## Drosophila melanogaster PKD, Serine/threonine-protein kinase

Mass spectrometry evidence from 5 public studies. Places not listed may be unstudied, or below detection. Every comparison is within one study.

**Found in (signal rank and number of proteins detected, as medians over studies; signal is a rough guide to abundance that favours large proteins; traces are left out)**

  larva  no. 600 of 5000 (1 study)
  prepupa  no. 900 of 6900 (1 study)
  head  no. 3500 of 5300 (3 studies, 2500 to 3600)

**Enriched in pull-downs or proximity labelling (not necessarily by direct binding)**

  NeutrAvidin pull-downs of biotinylated proteins from fat body of Drosophila melanogaster larvae 6 h after wing imaginal disc ablation; cytosolic V5-TurboID vs lacZ without TurboID: 9.9-fold (n=3)
  NeutrAvidin pull-downs of biotinylated proteins from fat body of Drosophila melanogaster larvae 0 h after wing imaginal disc ablation; cytosolic V5-TurboID vs lacZ without TurboID: 36-fold (n=3)
  NeutrAvidin pull-downs of biotinylated proteins from fat body of non-ablated Drosophila melanogaster larvae, sampled at the 0 h time point; cytosolic V5-TurboID vs lacZ without TurboID: 42-fold (n=3)